# Phosphosite changes in wild-type Staphylococcus aureus at pH 5.5 versus pH 7.4

Wild-type Staphylococcus aureus NCTC 8325 was grown at acidic pH 5.5 or at neutral pH 7.4, and phosphopeptides were enriched on Fe-NTA and quantified by label-free mass spectrometry. Acidic pH mimics conditions inside host cells and abscesses and is a stress that S. aureus must adapt to.

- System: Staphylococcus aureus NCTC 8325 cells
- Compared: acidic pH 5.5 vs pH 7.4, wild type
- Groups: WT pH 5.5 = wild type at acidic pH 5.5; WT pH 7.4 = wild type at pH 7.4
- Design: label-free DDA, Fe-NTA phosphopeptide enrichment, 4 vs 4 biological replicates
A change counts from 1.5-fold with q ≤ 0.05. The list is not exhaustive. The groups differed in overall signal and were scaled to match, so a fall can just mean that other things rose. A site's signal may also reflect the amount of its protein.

Of 547 phosphorylation sites compared, 112 were higher and 104 lower in “WT pH 5.5” than in “WT pH 7.4”.

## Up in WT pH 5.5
- glpK S330 Glycerol kinase [Q2FYZ5]; 51×, q=3e-05
- hprK S305 HPr kinase/phosphorylase [Q2G045]; 46×, q=3e-05
- SAOUHSC_02942 S42 Anaerobic ribonucleoside-triphosphate reductase, putative [Q2FV02]; 43×, q=0.0002
- SAOUHSC_00732 T328 Amino acid ABC transporter, permease protein, putative [Q2G088]; 37×, q=1e-05
- hpf T12 Ribosome hibernation promotion factor [Q2G055]; 31×, q=2e-05
- mcsA T93 Protein-arginine kinase activator protein [Q2G0P7]; 24×, q=3e-05
- ftsZ T329 Cell division protein FtsZ [Q2FZ89]; 23×, q=0.01
- pyk T537 Pyruvate kinase [Q2FXM9]; 18×, q=0.01
- cdr T15 and/or S18 Coenzyme A disulfide reductase [O52582]; 16×, q=0.0002
- rpsM S85 Small ribosomal subunit protein uS13 [Q2FW30]; 8.3×, q=3e-05
- glyA Y51 Serine hydroxymethyltransferase [Q2FWE5]; 8.3×, q=6e-05
- rplB S18 Large ribosomal subunit protein uL2 [P60430]; 8.2×, q=0.0003
- SAOUHSC_00488 S209 Cysteine synthase [Q2G0Q8]; 8×, q=6e-05
- kdpB S141 Potassium-transporting ATPase ATP-binding subunit [Q2FWI0]; 7.8×, q=0.02
- rplS T11 Large ribosomal subunit protein bL19 [Q2FZ42]; 7.6×, q=0.0001
- fusA Y321 Elongation factor G [Q2G0N1]; 7.6×, q=0.0002
- SAOUHSC_01287 S392 Glutamine synthetase [Q2FYY6]; 7.1×, q=3e-05
- SAOUHSC_00742 T174 Ribonucleoside-diphosphate reductase [Q2G078]; 6.7×, q=6e-05
- ssl4 T128 Staphylococcal superantigen-like 4 [Q2G1S8]; 6.4×, q=0.001
- SAOUHSC_00284 S44 5'-nucleotidase, lipoprotein e(P4) family [Q2G170]; 6.3×, q=0.0004
- rpsC T171 Small ribosomal subunit protein uS3 [Q2FW12]; 5.9×, q=0.002
- mutS2 S770 Endonuclease MutS2 [Q2FZD3]; 5.8×, q=1e-05
- SAOUHSC_01187 T230 Non-specific serine/threonine protein kinase [Q2FZ64]; 5.7×, q=0.0009
- SAOUHSC_01029 S198 Phosphoenolpyruvate-protein phosphotransferase [Q2FZH5]; 5.6×, q=0.002
- SAOUHSC_02680 T8 Nitrate reductase, beta subunit [Q2FVM2]; 5.6×, q=0.0002
- SAOUHSC_01287 T396 Glutamine synthetase [Q2FYY6]; 5.4×, q=0.002
- rplC S161 Large ribosomal subunit protein uL3 [Q2FW06]; 5.4×, q=3e-05
- SAOUHSC_00488 S213 Cysteine synthase [Q2G0Q8]; 5.3×, q=0.0005
- SAOUHSC_00630 S28 Uncharacterized protein [Q2G211]; 5.2×, q=0.0004
- SAOUHSC_02690 T305 and/or S308 ZinT domain-containing protein [Q2G1U8]; 4.9×, q=0.0001
- sucC T131 Succinate--CoA ligase [ADP-forming] subunit beta [Q2FZ37]; 4.8×, q=0.001
- floA T169 Flotillin-like protein FloA [Q2FXZ9]; 4.8×, q=0.0006
- SAOUHSC_01187 T166 Non-specific serine/threonine protein kinase [Q2FZ64]; 4.7×, q=3e-05
- SAOUHSC_01855 T52 UPF0478 protein SAOUHSC_01855 [Q2G247]; 4.6×, q=0.02
- SAOUHSC_00875 S318 Pyr_redox_2 domain-containing protein [Q2FZW0]; 4.1×, q=3e-05
- pckA Y195 Phosphoenolpyruvate carboxykinase (ATP) [Q2G1W2]; 4.1×, q=0.0002
- eno T376 Enolase [Q2G028]; 4.1×, q=0.003
- SAOUHSC_00909 S157 Cof-type HAD-IIB family hydrolase [Q2FZT1]; 4×, q=0.0002
- rplC S153 Large ribosomal subunit protein uL3 [Q2FW06]; 4×, q=0.0001
- SAOUHSC_01249 T249 Riboflavin biosynthesis protein [Q2G2Q2]; 3.7×, q=0.0004
- rplC S158 Large ribosomal subunit protein uL3 [Q2FW06]; 3.7×, q=0.0004
- SAOUHSC_02092 S63 Aminopeptidase PepS, putative [Q2FX14]; 3.6×, q=0.0004
- SAOUHSC_01028 S46 Histidine-containing protein [Q2FZH6]; 3.4×, q=0.006
- divIB S368 Cell division protein DivIB [Q2FZ91]; 3.3×, q=0.0002
- SAOUHSC_01187 T164 Non-specific serine/threonine protein kinase [Q2FZ64]; 3.2×, q=0.004
- SAOUHSC_00834 S88 Thioredoxin, putative [Q2G000]; 3.2×, q=0.001
- pckA S238 Phosphoenolpyruvate carboxykinase (ATP) [Q2G1W2]; 3.2×, q=0.009
- SAOUHSC_01337 S346 Transketolase [Q2FYT8]; 3.1×, q=0.0009
- SAOUHSC_00204 T221 Nitric oxide dioxygenase [Q2G2P2]; 3×, q=0.0001
- deoB T87 Phosphopentomutase [Q2G227]; 2.9×, q=0.0003
- rplO S131 Large ribosomal subunit protein uL15 [P0A0F8]; 2.8×, q=0.004
- SAOUHSC_A02013 T8 and/or T12 Nitrogen regulation protein NIFR3 [Q2FX04]; 2.8×, q=0.0004
- pckA S70 Phosphoenolpyruvate carboxykinase (ATP) [Q2G1W2]; 2.8×, q=0.01
- SAOUHSC_01846 S310 Acyl-CoA synthetase [Q2G294]; 2.8×, q=0.006
- SAOUHSC_00895 S264 Glutamate dehydrogenase [Q2FZU5]; 2.7×, q=0.0009
- eno S373 Enolase [Q2G028]; 2.6×, q=0.0006
- acpP T23 Acyl carrier protein [Q2FZ51]; 2.6×, q=0.0007
- SAOUHSC_02152 T280 ABC transporter, ATP-binding protein, putative [Q2FWW9]; 2.6×, q=0.008
- eno T202 Enolase [Q2G028]; 2.6×, q=0.002
- tig T404 Trigger factor [Q2FXQ6]; 2.6×, q=0.008
- rplA S211 Large ribosomal subunit protein uL1 [Q2G0P0]; 2.4×, q=0.002
- SAOUHSC_01187 T161 Non-specific serine/threonine protein kinase [Q2FZ64]; 2.4×, q=0.01
- SAOUHSC_00540 Y46 dNK domain-containing protein [Q2G0M0]; 2.4×, q=0.01
- SAOUHSC_00785 Y80 Thioredoxin reductase [Q2G041]; 2.3×, q=0.03
- ileS S599 Isoleucine--tRNA ligase [Q2FZ82]; 2.3×, q=0.0004
- pdxS T185 Pyridoxal 5'-phosphate synthase subunit PdxS [Q2G0Q1]; 2.2×, q=0.001
- rplY T36 50S ribosomal protein L25 [Q2G0S0]; 2.2×, q=0.0004
- rplF S110 Large ribosomal subunit protein uL6 [Q2FW21]; 2.2×, q=0.0009
- tig S393 Trigger factor [Q2FXQ6]; 2.2×, q=0.002
- SAOUHSC_01192 T92 Alkaline shock protein 23 [Q2FZ59]; 2.2×, q=0.0008
- infB T243 Translation initiation factor IF-2 [Q2G2D0]; 2.1×, q=0.02
- rplM T51 Large ribosomal subunit protein uL13 [Q2FW38]; 2.1×, q=0.02
- greA S41 Transcription elongation factor GreA [Q2FXW7]; 2.1×, q=0.04
- rplB S157 Large ribosomal subunit protein uL2 [P60430]; 2.1×, q=0.0003
- deoB T85 Phosphopentomutase [Q2G227]; 2.1×, q=0.02
- glmM S100 Phosphoglucosamine mutase [P0C0V7]; 2.1×, q=0.04
- SAOUHSC_00143 S5 and/or T6 and/or T7 MFS domain-containing protein [Q2G1I0]; 2.1×, q=0.009
- pyk T490 Pyruvate kinase [Q2FXM9]; 2.1×, q=0.02
- folD S190 Bifunctional protein FolD [Q2FZJ6]; 2×, q=0.0003
- SAOUHSC_01187 T288 Non-specific serine/threonine protein kinase [Q2FZ64]; 2×, q=0.01
- rpsP S44 Small ribosomal subunit protein bS16 [Q2FZ45]; 2×, q=0.01
- SAOUHSC_01814 S39 Usp domain-containing protein [Q2FXM1]; 2×, q=0.05
- guaB S121 Inosine-5'-monophosphate dehydrogenase [Q2G0Y7]; 1.9×, q=0.04
- SAOUHSC_01587 T38 Pseudouridine synthase [Q2FY78]; 1.9×, q=0.02
- SAOUHSC_01193 S269 Uncharacterized protein SAOUHSC_01193 [Q2FZ58]; 1.9×, q=0.009
- SAOUHSC_02525 S132 and/or S142 and/or S144 Efflux RND transporter permease subunit [Q2FVZ5]; 1.9×, q=0.02
- ftsZ T337 Cell division protein FtsZ [Q2FZ89]; 1.9×, q=0.02
- SAOUHSC_01857 S1259 FtsK domain-containing protein [Q2FXI9]; 1.9×, q=0.008
- SAOUHSC_01493 T2 30S ribosomal protein S1 [Q2FYF9]; 1.9×, q=0.04
- tig S318 Trigger factor [Q2FXQ6]; 1.9×, q=0.005
- fusA S586 Elongation factor G [Q2G0N1]; 1.8×, q=0.01
- SAOUHSC_01819 Y52 Putative universal stress protein SAOUHSC_01819 [Q2FXL6]; 1.8×, q=0.03
- dnaK T387 Chaperone protein DnaK [Q2FXZ2]; 1.8×, q=0.03
- rpoC S349 DNA-directed RNA polymerase subunit beta' [Q2G0N5]; 1.8×, q=0.01
- metG S524 Methionine--tRNA ligase [Q2G1R9]; 1.8×, q=0.009
- eno S29 Enolase [Q2G028]; 1.8×, q=0.004
- SAOUHSC_01192 T2 Alkaline shock protein 23 [Q2FZ59]; 1.8×, q=0.04
- sucD S19 Succinate--CoA ligase [Q2FZ36]; 1.7×, q=0.02
- tuf Y268 Elongation factor Tu [Q2G0N0]; 1.7×, q=0.001
- SAOUHSC_02150 S30 Thioredoxin family protein [Q2FWX1]; 1.7×, q=0.02
- asp23 T16 Alkaline shock protein 23 [Q2FW66]; 1.7×, q=0.05
- dnaK S302 Chaperone protein DnaK [Q2FXZ2]; 1.7×, q=0.04
- tsf T173 Elongation factor Ts [Q2FZ23]; 1.6×, q=0.005
- dnaK S273 Chaperone protein DnaK [Q2FXZ2]; 1.6×, q=0.03
- murA T81 UDP-N-acetylglucosamine 1-carboxyvinyltransferase [Q2FWF4]; 1.6×, q=0.04
- SAOUHSC_01801 T94 Isocitrate dehydrogenase [Q2FXN4]; 1.6×, q=0.01
- SAOUHSC_02404 T1540 DUF1542 domain-containing protein [Q2FW95]; 1.5×, q=0.02
- trxA S71 Thioredoxin [Q2FZD2]; 1.5×, q=0.02
- parE T181 DNA topoisomerase 4 subunit B [Q2FYS5]; 1.5×, q=0.03

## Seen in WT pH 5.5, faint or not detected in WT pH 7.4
- rplY Y34 50S ribosomal protein L25 [Q2G0S0]; 4/4 replicates
- addB S120 ATP-dependent helicase/deoxyribonuclease subunit B [Q2FZT6]; 4/4 replicates
- SAOUHSC_02425 T4 UPF0457 protein SAOUHSC_02425 [Q2FW79]; 4/4 replicates

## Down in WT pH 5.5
- SAOUHSC_01979 T24 and/or T27 HTH cro/C1-type domain-containing protein [Q2FX98]; 9×, q=9e-05
- ezrA S465 Septation ring formation regulator EzrA [Q2FXK8]; 8.1×, q=9e-05
- saeR S175 Response regulator SaeR [Q2G2G2]; 7.3×, q=0.0001
- SAOUHSC_00690 T149 Uncharacterized protein [Q2G0B5]; 6×, q=3e-05
- cvfB T283 Conserved virulence factor B [Q2FYP3]; 5.3×, q=4e-05
- prfB S130 Peptide chain release factor 2 [Q2G052]; 5.2×, q=0.0002
- SAOUHSC_01819 S91 Putative universal stress protein SAOUHSC_01819 [Q2FXL6]; 4.7×, q=3e-05
- thrS S369 Threonine--tRNA ligase [Q2FXP7]; 4.7×, q=0.0003
- SAOUHSC_00113 S338 Aldehyde-alcohol dehydrogenase [Q2G1K9]; 4.6×, q=0.0003
- spoVG S66 Putative septation protein SpoVG [Q2G0S5]; 4.4×, q=0.0001
- SAOUHSC_01055 S32 Inositol monophosphatase family protein, putative [Q2G2G4]; 4.3×, q=3e-05
- thrS S373 Threonine--tRNA ligase [Q2FXP7]; 4.3×, q=0.0002
- SAOUHSC_01819 T85 Putative universal stress protein SAOUHSC_01819 [Q2FXL6]; 3.8×, q=0.002
- clpL T492 ATP-dependent Clp protease ATP-binding subunit ClpL [Q2FV74]; 3.7×, q=0.0003
- recA T182 Protein RecA [Q2FZ09]; 3.6×, q=0.0001
- SAOUHSC_01837 S92 1-acyl-sn-glycerol-3-phosphate acyltransferases domain protein [Q2FXJ7]; 3.5×, q=0.0003
- SAOUHSC_01819 S43 Putative universal stress protein SAOUHSC_01819 [Q2FXL6]; 3.5×, q=0.0002
- tuf T222 Elongation factor Tu [Q2G0N0]; 3.4×, q=0.009
- SAOUHSC_01721 T7 UPF0297 protein SAOUHSC_01721 [Q2FXW0]; 3.4×, q=0.0009
- SAOUHSC_02813 T15 Integral membrane bound transporter domain-containing protein [Q2G2L5]; 3.4×, q=0.0003
- pflB S742 Formate acetyltransferase [Q2G1D8]; 3.4×, q=0.0003
- der T34 GTPase Der [Q2FYG0]; 3.3×, q=0.0001
- mgrA S118 HTH-type transcriptional regulator MgrA [Q2G0B1]; 3.3×, q=0.0001
- codY S180 Global transcriptional regulator CodY [Q2FZ27]; 3.3×, q=0.0002
- adh T242 Alcohol dehydrogenase [Q2G0G1]; 3.2×, q=0.0004
- thrS S30 Threonine--tRNA ligase [Q2FXP7]; 3.2×, q=0.0005
- recA S44 Protein RecA [Q2FZ09]; 3×, q=0.006
- prfB T186 and/or S190 Peptide chain release factor 2 [Q2G052]; 3×, q=0.003
- SAOUHSC_00849 S382 Probable cysteine desulfurase [Q2FZY5]; 2.9×, q=0.0006
- SAOUHSC_00569 S470 APC family permease [Q2G0J4]; 2.9×, q=0.01
- SAOUHSC_01077 T6 DUF177 domain-containing protein [Q2FZF3]; 2.9×, q=0.004
- SAOUHSC_01869 T58 YtxH domain-containing protein [Q2FXH8]; 2.9×, q=0.007
- rpsL S118 Small ribosomal subunit protein uS12 [P0A0H0]; 2.8×, q=0.0006
- SAOUHSC_02402 S75 Mannitol-specific phosphotransferase enzyme IIA component [Q2FW97]; 2.8×, q=0.01
- greA T81 Transcription elongation factor GreA [Q2FXW7]; 2.7×, q=0.006
- tuf S174 Elongation factor Tu [Q2G0N0]; 2.7×, q=0.0002
- SAOUHSC_01855 S95 UPF0478 protein SAOUHSC_01855 [Q2G247]; 2.7×, q=0.0005
- mgrA S121 HTH-type transcriptional regulator MgrA [Q2G0B1]; 2.7×, q=0.001
- SAOUHSC_00708 S75 Fructose specific permease, putative [Q2G239]; 2.6×, q=0.0007
- SAOUHSC_01855 T105 UPF0478 protein SAOUHSC_01855 [Q2G247]; 2.6×, q=0.02
- fda S22 Fructose-bisphosphate aldolase class 1 [Q2FV17]; 2.6×, q=0.004
- SAOUHSC_01493 S359 30S ribosomal protein S1 [Q2FYF9]; 2.6×, q=0.0002
- prfA S28 Peptide chain release factor 1 [Q2FWE0]; 2.5×, q=0.002
- SAOUHSC_00708 S55 Fructose specific permease, putative [Q2G239]; 2.5×, q=0.01
- SAOUHSC_01890 S50 NAD_binding_9 domain-containing protein [Q2FXF8]; 2.4×, q=0.03
- nusG S96 Transcription termination/antitermination protein NusG [Q2G0P2]; 2.4×, q=0.0007
- SAOUHSC_01819 S126 Putative universal stress protein SAOUHSC_01819 [Q2FXL6]; 2.4×, q=0.004
- SAOUHSC_02665 T134 Putative_PNPOx domain-containing protein [Q2FVN7]; 2.4×, q=0.006
- SAOUHSC_01317 S261 NERD domain-containing protein [Q2FYV7]; 2.4×, q=0.02
- serS S56 Serine--tRNA ligase [P95689]; 2.4×, q=0.0003
- SAOUHSC_01055 S136 Inositol monophosphatase family protein, putative [Q2G2G4]; 2.3×, q=0.03
- pgk S7 Phosphoglycerate kinase [Q2G031]; 2.3×, q=0.02
- hemL1 S157 Glutamate-1-semialdehyde 2,1-aminomutase 1 [Q2FXR4]; 2.3×, q=0.0006
- nusA T190 Transcription termination/antitermination protein NusA [Q2G2D2]; 2.3×, q=0.001
- SAOUHSC_01855 S78 UPF0478 protein SAOUHSC_01855 [Q2G247]; 2.3×, q=0.005
- asp23 S45 Alkaline shock protein 23 [Q2FW66]; 2.3×, q=0.002
- SAOUHSC_00538 S123 Haloacid dehalogenase-like hydrolase, putative [Q2G0M2]; 2.2×, q=0.005
- SAOUHSC_01855 S96 UPF0478 protein SAOUHSC_01855 [Q2G247]; 2.2×, q=0.009
- SAOUHSC_01819 S130 Putative universal stress protein SAOUHSC_01819 [Q2FXL6]; 2.2×, q=0.007
- serS S43 Serine--tRNA ligase [P95689]; 2.2×, q=0.004
- der S190 GTPase Der [Q2FYG0]; 2.2×, q=0.01
- SAOUHSC_01677 T219 NfeD domain-containing protein [Q2FXZ8]; 2.2×, q=0.01
- SAOUHSC_00708 S53 Fructose specific permease, putative [Q2G239]; 2.2×, q=0.04
- SAOUHSC_00847 S148 ABC transporter, ATP-binding protein, putative [Q2FZY7]; 2.1×, q=0.007
- adh S73 Alcohol dehydrogenase [Q2G0G1]; 2.1×, q=0.02
- SAOUHSC_01819 S48 Putative universal stress protein SAOUHSC_01819 [Q2FXL6]; 2.1×, q=0.01
- pyrB S269 Aspartate carbamoyltransferase catalytic subunit [Q2FZ75]; 2.1×, q=0.02
- nusA T189 Transcription termination/antitermination protein NusA [Q2G2D2]; 2.1×, q=0.03
- tuf S386 Elongation factor Tu [Q2G0N0]; 2.1×, q=0.002
- thrS T485 Threonine--tRNA ligase [Q2FXP7]; 2×, q=0.002
- SAOUHSC_01908 S260 NERD domain-containing protein [Q2G1W5]; 2×, q=0.01
- ezrA S441 Septation ring formation regulator EzrA [Q2FXK8]; 2×, q=0.001
- ezrA S260 Septation ring formation regulator EzrA [Q2FXK8]; 1.9×, q=0.005
- SAOUHSC_02649 S15 CDP-glycerol glycerophosphotransferase family protein [Q2FVQ3]; 1.9×, q=0.04
- SAOUHSC_02423 S63 Probable uridylyltransferase SAOUHSC_02423 [Q2FW81]; 1.9×, q=0.01
- trxA S62 Thioredoxin [Q2FZD2]; 1.9×, q=0.02
- proS T248 Proline--tRNA ligase [Q2G1Z4]; 1.9×, q=0.005
- SAOUHSC_01987 S162 Glucosamine-6-phosphate isomerase [Q2FX90]; 1.9×, q=0.002
- rplK T70 Large ribosomal subunit protein uL11 [P0A0F4]; 1.8×, q=0.009
- rplL S65 Large ribosomal subunit protein bL12 [P48860]; 1.8×, q=0.02
- pflB S645 Formate acetyltransferase [Q2G1D8]; 1.8×, q=0.009
- ftsA S140 Cell division protein FtsA [O07325]; 1.8×, q=0.006
- SAOUHSC_02145 S50 Uncharacterized protein [Q2FWX6]; 1.8×, q=0.008
- SAOUHSC_01855 S103 UPF0478 protein SAOUHSC_01855 [Q2G247]; 1.8×, q=0.006
- ackA S277 Acetate kinase [Q2FXL5]; 1.8×, q=0.02
- SAOUHSC_00787 S60 Nucleotide-binding protein SAOUHSC_00787 [Q2G039]; 1.8×, q=0.04
- polA S222 DNA polymerase I [Q2FXN9]; 1.8×, q=0.003
- cvfB S189 Conserved virulence factor B [Q2FYP3]; 1.8×, q=0.003
- SAOUHSC_00708 S121 Fructose specific permease, putative [Q2G239]; 1.8×, q=0.005
- SAOUHSC_01791 S11 Primosomal protein DnaI [Q2FXP5]; 1.7×, q=0.003
- ftsA S341 Cell division protein FtsA [O07325]; 1.7×, q=0.02
- SAOUHSC_01800 S13 Two-component response regulator, putative [Q2FXN6]; 1.7×, q=0.02
- tuf T383 Elongation factor Tu [Q2G0N0]; 1.7×, q=0.01
- mgrA T66 HTH-type transcriptional regulator MgrA [Q2G0B1]; 1.7×, q=0.03
- SAOUHSC_01050 S306 DUF4064 domain-containing protein [Q2G2G6]; 1.7×, q=0.008
- SAOUHSC_00795 Y330 Glyceraldehyde-3-phosphate dehydrogenase [Q2G032]; 1.6×, q=0.02
- SAOUHSC_01158 S68 DivIVA domain-containing protein [Q2FZ83]; 1.6×, q=0.03
- pyk S198 Pyruvate kinase [Q2FXM9]; 1.6×, q=0.01
- SAOUHSC_00485 S178 Hypoxanthine phosphoribosyltransferase [Q2G0R1]; 1.6×, q=0.01
- infB S146 Translation initiation factor IF-2 [Q2G2D0]; 1.6×, q=0.05
- fusA Y340 Elongation factor G [Q2G0N1]; 1.6×, q=0.01
- secY S256 Protein translocase subunit SecY [O08387]; 1.6×, q=0.006
- asp23 S110 Alkaline shock protein 23 [Q2FW66]; 1.5×, q=0.01
- rnr S174 Ribonuclease R [Q2G024]; 1.5×, q=0.01

Among sites more phosphorylated at low pH are HPr kinase S305, glycerol kinase S330, pyruvate kinase and ribosome hibernation promotion factor T12. Sites on global regulators such as SaeR, MgrA and CodY and on the universal stress protein SAOUHSC_01819 are lower. Acid exposure also changes protein levels, and site intensities here are not corrected for protein abundance.